**Caenorhabditis elegans CELE_F18F11.1, Peroxisomal membrane protein 4**

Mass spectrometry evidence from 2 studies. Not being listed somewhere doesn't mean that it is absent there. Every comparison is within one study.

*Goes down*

UV-B (60 mJ/cm2, 6 h) vs mock treatment — whole L1 larvae of Caenorhabditis elegans (wild type N2) — 3.3x (n=5)
UV-B (60 mJ/cm2, 6 h) vs mock treatment — whole L1 larvae of Caenorhabditis elegans lin-52(n771) mutants — 2.4x (n=5)
ncl-1 RNAi vs control RNAi at adult day 2 — whole adult Caenorhabditis elegans worms fed E. coli HT115 — 1.6x (n=5)
adult day 12 vs adult day 2, both control RNAi — whole adult Caenorhabditis elegans worms fed E. coli HT115 — 3.1x (n=5)